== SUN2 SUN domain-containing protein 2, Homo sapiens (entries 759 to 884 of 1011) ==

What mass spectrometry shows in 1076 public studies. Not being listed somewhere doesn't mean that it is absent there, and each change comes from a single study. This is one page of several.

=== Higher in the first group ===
  TIMMDC1 knockout vs wild type [human HEK293T cells]: 1.7× (n=3)
  sodium butyrate (0.5 mM, 5 days) vs undifferentiated [human HL-60 clone 15 cells]: 1.6× (n=4)
  sodium butyrate plus IL-5 (5 days) vs undifferentiated [human HL-60 clone 15 cells]: 1.7× (n=4)
  miR-940 overexpression vs control pre-miR transfection [human HT-1080 fibrosarcoma cells]: 1.7× (n=4)
  RSL3 vs vehicle (DMSO) [human HT-1080 fibrosarcoma cells]: 1.4× (n=3)
  induced hepatocytes vs iPSCs, both control [induced hepatocytes differentiated from human iPSCs in culture vs human induced pluripotent stem cells]: 5.6× (n=5)
  Ngn2-induced neurons (18 days) vs hiPSCs [human hiPSC-derived Ngn2-induced neurons vs human hiPSCs]: 22× (n=2)
  day 1 vs day 0 of neuronal differentiation [H9 human embryonic stem cells differentiating into induced neurons by NGN2 induction]: 1.7× (n=2)
  day 2 vs day 0 of neuronal differentiation [H9 human embryonic stem cells differentiating into induced neurons by NGN2 induction]: 3.5× (n=2)
  day 4 vs day 0 of neuronal differentiation [H9 human embryonic stem cells differentiating into induced neurons by NGN2 induction]: 4.4× (n=2)
  day 6 vs day 0 of neuronal differentiation [H9 human embryonic stem cells differentiating into induced neurons by NGN2 induction]: 4.4× (n=2); this study has 5 more such comparisons
  day 7 of neuronal induction vs undifferentiated iPSCs [human iPSC-derived cells carrying doxycycline-inducible NGN2, cultured feeder-free]: 5.5× (n=3)
  day 14 of neuronal induction vs undifferentiated iPSCs [human iPSC-derived cells carrying doxycycline-inducible NGN2, cultured feeder-free]: 5.8× (n=3)
  aneurysm tissue without thrombus vs control aorta [infrarenal abdominal aorta tissue from human adults]: 2.1× (n=5)
  pro-fibrotic conditions (no bFGF, higher seeding density) vs control (bFGF) [decellularized extracellular matrix deposited by iPSC-derived cardiac fibroblasts]: 1.9× (n=3)
  iPSC-derived endothelial cells (day 21) vs undifferentiated iPSCs [human iPSC-derived endothelial cells vs human induced pluripotent stem cells]: 7.6× (n=3)
  day 17 of differentiation vs day 0 [human induced pluripotent stem cells differentiated into keratinocytes in culture]: 7.7× (n=5)
  day 3 of neuronal differentiation vs undifferentiated iPSCs [human KOLF2.1J iPSCs differentiated into neurons in culture]: 4.8× (n=5)
  day 7 of neuronal differentiation vs undifferentiated iPSCs [human KOLF2.1J iPSCs differentiated into neurons in culture]: 6.5× (n=5)
  day 10 of neuronal differentiation vs undifferentiated iPSCs [human KOLF2.1J iPSCs differentiated into neurons in culture]: 4.7× (n=5)
  day 14 of neuronal differentiation vs undifferentiated iPSCs [human KOLF2.1J iPSCs differentiated into neurons in culture]: 5× (n=5); this study has 2 more such comparisons
  day 3 vs day 0 of doxycycline-induced NGN3 differentiation [human NGN3-inducible iPSC-derived neurons (NGN3m line) differentiated in culture]: quantified only in Day 3 (n=3)
  day 5 vs day 0 of doxycycline-induced NGN3 differentiation [human NGN3-inducible iPSC-derived neurons (NGN3m line) differentiated in culture]: quantified only in Day 5 (n=3)
  day 4 of differentiation vs day 0 iPSCs [human Ff-I01 iPSCs differentiated into hepatocyte-like cells in 2D culture]: 6.3× (n=2)
  day 7 of differentiation vs day 0 iPSCs [human Ff-I01 iPSCs differentiated into hepatocyte-like cells in 2D culture]: 5.4× (n=3)
  day 9 of differentiation vs day 0 iPSCs [human Ff-I01 iPSCs differentiated into hepatocyte-like cells in 2D culture]: 8× (n=3)
  day 11 of differentiation vs day 0 iPSCs [human Ff-I01 iPSCs differentiated into hepatocyte-like cells in 2D culture]: 13× (n=3); this study has 3 more such comparisons
  activation for 18 h vs unstimulated [human Jurkat T cells]: 1.6× (n=3)
  pitavastatin (24 h) vs DMSO, in BRAF-inhibitor resistant cells [human K029A melanoma cells]: 1.5× (n=3)
  PMA vs untreated, in SNORD127-inactivated cells [human K562 cells with SNORD127 gene inactivated]: 1.9× (n=3)
  PMA vs untreated, in SNORD98-inactivated cells [human K562 cells with SNORD98 gene inactivated]: 1.7× (n=4)
  PMA vs untreated, in SNORD91A-inactivated cells [human K562 cells with SNORD91A gene inactivated]: 1.6× (n=4)
  differentiation day 2 (48 h) vs proliferating myoblasts (day -1) [immortalized human KM155C25 skeletal muscle satellite cells]: 1.4× (n=3)
  differentiation day 3 (72 h) vs proliferating myoblasts (day -1) [immortalized human KM155C25 skeletal muscle satellite cells]: 1.6× (n=3)
  differentiation day 4 (96 h) vs proliferating myoblasts (day -1) [immortalized human KM155C25 skeletal muscle satellite cells]: 1.5× (n=3)
  lymphocyte-rich hepatocellular carcinoma vs adjacent normal tissue [formalin-fixed paraffin-embedded liver tissue from patients with hepatocellular carcinoma]: 1.9× (n=13)
  hepatocellular carcinoma tumor vs adjacent non-tumorous liver [immune cell-depleted cell pellets (tumor, hepatocyte and stromal cells) from liver tissue of patients with hepatocellular carcinoma]: 2.3× (n=29)
  severe alcohol-related hepatitis vs healthy liver [RIPA-soluble protein fraction of human liver tissue]: 2.3× (n=11)
  alcohol-related cirrhosis vs healthy liver [RIPA-soluble protein fraction of human liver tissue]: 2× (n=11)
  MALAT1 knockdown vs negative control [human LM3 hepatocellular carcinoma cells]: 1.6× (n=3)
  day 15 of differentiation vs day 0, wild type [human LUHMES cells differentiated towards neurons in culture]: 9.4× (n=3)
  CL1-5 cell line vs CL1-0 cell line [membrane proteins from human lung adenocarcinoma cell lines]: 7.2× (n=3)
  TGF-β1 (10 days) vs untreated [human MCF10A cells]: 1.8× (n=2)
  co-culture with neural progenitor cells vs spheroids alone [human MCF-7 breast cancer cells FACS-sorted from 3D spheroids]: 1.7× (n=4)
  NEDD4 siRNA knockdown vs control siRNA [human MDA-MB-231 breast cancer cells]: 1.3× (n=3)
  0.5 µM decitabine vs untreated [human MOLM-13 acute myeloid leukemia cells]: 1.8× (n=4)
  wild-type COX4I1 cDNA vs empty vector [mitochondria isolated from COX4I1-knockout human MOLM-13 leukemia cells]: 1.5× (n=3)
  100 nM crenolanib vs DMSO control [human MOLM-14 acute myeloid leukemia cells]: 1.3× (n=3)
  differentiation medium vs proliferation medium [immortalized human skeletal muscle cells (7304.1 line) in differentiation medium vs immortalized human skeletal muscle cells (7304.1 line) in proliferation medium]: 1.5× (n=3)
  day 10 vs day 1 of differentiation, without IGF1 [primary human myotubes differentiated in culture from skeletal muscle myoblasts in serum-free medium]: 1.7× (n=4)
  day 10 vs day 1 of differentiation, with IGF1 [primary human myotubes differentiated in culture from skeletal muscle myoblasts in serum-free medium]: 2.1× (n=4)
  TGF-beta (24 h) vs unstimulated [human NCI-H1975 lung carcinoma cells]: 2.3× (n=3)
  PRLX-93936 (500 nM, 10 h) vs DMSO [human PANC-1 pancreatic cancer cells]: 1.5× (n=3)
  pancreatic ductal adenocarcinoma vs normal [formalin-fixed paraffin-embedded pancreas tissue from people]: 2.3× (n=9)
  day 3 vs day 0 of neuronal induction, 2D culture [human ReNcell neural stem cells differentiated into neurons]: 1.9× (n=2)
  day 18 vs day 0 of neuronal induction, 3D culture [human ReNcell neural stem cells differentiated into neurons]: 1.5× (n=2)
  retinoic acid (7 days) vs vehicle [human SH-SY5Y neuroblastoma cells]: quantified only in RA 7 d (n=3)
  3D culture vs 2D culture [human SK-HEP-1 hepatocellular carcinoma cells]: 1.7× (n=4)
  2 days after wounding vs 1 day after wounding [full-thickness skin biopsies from leg wounds of healthy older adults]: 1.3× (n=14)
  4 days vs 0 min of differentiation [human pluripotent stem cells differentiating into cerebral organoids]: 1.5× (n=4)
  8 days vs 0 min of differentiation [human pluripotent stem cells differentiating into cerebral organoids]: 2.1× (n=4)
  DOT1L inhibitor plus EZH2 inhibitor vs DMSO [human SU-DHL-6 diffuse large B cell lymphoma cells]: 1.5× (n=4)
  hypoxia vs normoxia, both at pH 7.4 [human SW1222 colorectal cancer cells]: 1.7× (n=3)
  hypoxia vs normoxia, both at pH 6.4 [human SW1222 colorectal cancer cells]: 2.3× (n=3)
  acidic pH 6.4 vs pH 7.4, both in hypoxia [human SW1222 colorectal cancer cells]: 1.7× (n=3)
  semantic dementia vs non-demented controls [laser-microdissected grey matter of temporal cortex from human post-mortem brain]: 1.6× (n=22)
  2% DMSO vs N2B27 medium without DMSO [human naive pluripotent stem cells differentiated in 2D culture toward trophectoderm]: 3.3×
  CPSF6 knockdown vs non-silencing control, both at 37 °C [human U-2 OS osteosarcoma cells]: 1.9× (n=4)
  CPSF6 knockdown vs non-silencing control, both at 39 °C [human U-2 OS osteosarcoma cells]: 3.2× (n=4)
  prostratin vs untreated [human U937 promonocytic cells]: 1.5× (n=3)
  DON vs untreated [human U937 promonocytic cells]: 1.3× (n=3)
  DON plus prostratin vs untreated [human U937 promonocytic cells]: 1.5× (n=3)
  reconditioning with whole blood vs decellularized [tissue-engineered human veins]: 2.2× (n=15)

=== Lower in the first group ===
  auranofin vs untreated control [human A375 melanoma cells]: 2.9× (n=3)
  CR-1-31-B (10 nM, 36 h) vs DMSO [human A375 melanoma cells]: 1.6× (n=4)
  CR-1-31-B (10 nM, 36 h) vs DMSO [BRAF-inhibitor-resistant human A375R melanoma cells selected with PLX4032]: 2.1× (n=4)
  bleomycin (60 ug/mL, 72 h) vs DMSO control [human A549 lung adenocarcinoma cells]: 1.8× (n=5)
  SARS-CoV-2 infection (24 h) vs mock [human A549-ACE2 cells]: 1.6× (n=4)
  SARS-CoV-2 infection (24 h) vs uninfected [human A549-ACE2 cells]: 1.4× (n=2)
  adrenocortical tumour vs normal adrenal tissue [adrenal gland tissue from children]: 2.5× (n=32)
  EBV infection (2 days) vs uninfected [primary B cells isolated from human peripheral blood and cultured]: 1.8× (n=3)
  EBV infection (4 days) vs uninfected [primary B cells isolated from human peripheral blood and cultured]: 2.4× (n=3)
  EBV infection (7 days) vs uninfected [primary B cells isolated from human peripheral blood and cultured]: 2.2× (n=3)
  EBV infection (14 days) vs uninfected [primary B cells isolated from human peripheral blood and cultured]: 2.1× (n=3)
  EBV infection (28 days) vs uninfected [primary B cells isolated from human peripheral blood and cultured]: 2.1× (n=3)
  BT-549 triple-negative breast cancer cells vs non-tumorigenic MCF-10A cells [human BT-549 breast cancer cells vs human MCF-10A breast epithelial cells]: 2.2× (n=9)
  24 h after BCR stimulation vs before stimulation [primary chronic lymphocytic leukemia B cells from peripheral blood of patients, cultured ex vivo]: 1.6× (n=6)
  48 h after BCR stimulation vs before stimulation [primary chronic lymphocytic leukemia B cells from peripheral blood of patients, cultured ex vivo]: 2× (n=6)
  96 h after BCR stimulation vs before stimulation [primary chronic lymphocytic leukemia B cells from peripheral blood of patients, cultured ex vivo]: 2.4× (n=6)
  interferon gamma (600 ng/ml, 48 h) vs DMSO vehicle control [colorectal cancer patient-derived organoid cells expanded in culture]: 2.1× (n=3)
  covalent PIN1 inhibitor CL41 vs DMSO [cultured human cells]: 1.3× (n=2)
  conversion into adipocyte-like cells vs non-converted fibroblasts [normal human dermal fibroblasts cultured in vitro]: 2.8× (n=6)
  120 days of differentiation vs undifferentiated stem cells [human neocortex-derived neuroepithelial stem cell cultures]: 1.6× (n=2)
  rosiglitazone vs solvent control [adipocytes differentiated in culture from stromal vascular fraction cells of human subcutaneous adipose tissue]: 2× (n=7)
  invasive carcinoma vs FOXJ1-negative epithelium [laser-microdissected epithelial cells from human fallopian tube lesions and high-grade serous carcinoma]: 2.1× (n=6)
  gefitinib-resistant HCC827/GR vs parental HCC827 [human HCC827 lung adenocarcinoma cells]: 6.8× (n=3)
  BRG1 knockout after 8 months vs early time point [human HCT116 colorectal cancer cells]: 1.5× (n=2)
  MFN2-FLAG re-expression vs MFN2 knockout [human HEK293 cells]: 1.6× (n=5)
  HCMV infection (72 h) vs mock, in wild-type cells [human HFF-1 foreskin fibroblasts]: 1.6× (n=4)
  NCGC-6782 (1 µM, 24 h) vs DMSO [human HT-1080 cells]: 1.7× (n=4)
  50 µM mitragynine (24 h) vs DMSO vehicle [human HT-29 colorectal adenocarcinoma cells]: 1.9× (n=5)
  ionizing radiation-induced senescence vs proliferating cells [human hTERT RPE-1 retinal pigment epithelial cells]: 3.8× (n=4)
  Zika virus infection vs mock, in empty-vector control cells [human Huh7.5 hepatoma cells transduced with lentivirus]: quantified only in control mock (n=4)
  dengue virus 2 infection vs mock, in empty-vector control cells [human Huh7.5 hepatoma cells transduced with lentivirus]: 5.5× (n=5)
  replicative senescent vs proliferative, both ATP-supplemented [NP-40-insoluble fraction of human IMR90 lung fibroblasts]: 1.7× (n=4)
  Inflachromene (5 days) vs untreated [proliferative early-passage human IMR90 lung fibroblasts]: 3.4× (n=3)
  serum starvation (0.01% FBS, 1 day) vs complete medium [proliferative early-passage human IMR90 lung fibroblasts]: 2.1× (n=3)
  replicative senescence vs proliferative cells [human IMR90 lung fibroblasts]: 1.6× (n=4)
  iPSC 201B7 vs parental dermal fibroblasts [human induced pluripotent stem cells 201B7 vs human dermal fibroblasts HDF1388 in culture]: 6.5× (n=3)
  H1N1 (MOI 5, 48 h) vs mock infection [human iPSC-derived (KOLF2.1J) neurons differentiated for 21 days]: 1.6× (n=3)
  HSV-1 (MOI 0.1, 5 days) vs mock infection [human iPSC-derived (KOLF2.1J) neurons differentiated for 21 days]: 1.8× (n=3)
  HSV-1 (MOI 1, 5 days) vs mock infection [human iPSC-derived (KOLF2.1J) neurons differentiated for 21 days]: 1.8× (n=3)
  apical-out suspension culture vs Matrigel culture, both in differentiation medium for 6 days [human jejunal enteroids derived from adult stem cells]: 2.1× (n=4)
  erdafitinib-resistant vs parental [human JMSU1 bladder cancer cells]: 1.9× (n=3)
  lung adenocarcinoma vs matched adjacent normal lung [surgically resected lung tissue from lung adenocarcinoma patients]: 3.8× (n=22)
  fibrotic uninvolved airways vs non-fibrotic control airways [airway cells laser-microdissected from human lung tissue sections]: quantified only in Non-fibrotic (n=6)
  M1 macrophages vs monocytes [monocyte-derived myeloid cells from healthy human blood donors vs monocytes from healthy human blood donors]: 3.4× (n=3)
  M2 macrophages vs monocytes [monocyte-derived myeloid cells from healthy human blood donors vs monocytes from healthy human blood donors]: 6.5× (n=3)
  long-term estrogen-deprived (LTED) vs parental, both serum-starved and unstimulated [human MCF7 breast cancer cells]: 2.5× (n=3)
  tamoxifen-resistant (TAMR) vs parental, both serum-starved and unstimulated [human MCF7 breast cancer cells]: 2.5× (n=3)
  long-term estrogen deprivation vs parental regular medium [human MCF7 breast cancer cells]: 1.7× (n=3)
  palbociclib (7 days) vs DMSO, in serum-containing medium [human MDA-MB-231 breast cancer cells]: 1.4× (n=2)
  palbociclib (7 days) vs DMSO, serum-free medium for the last 24 h [human MDA-MB-231 breast cancer cells]: 1.5× (n=3)
  TR-57 (150 nM, 48 h) vs DMSO vehicle [human MDA-MB-231 triple-negative breast cancer cells]: 1.5× (n=11)
  MDA-MB-231 triple-negative breast cancer cells vs non-tumorigenic MCF-10A cells [human MDA-MB-231 breast cancer cells vs human MCF-10A breast epithelial cells]: 2.6× (n=9)
  CDS2 knockout vs control sgRNA [human NCI-H2030 lung cancer cells]: 1.9× (n=4)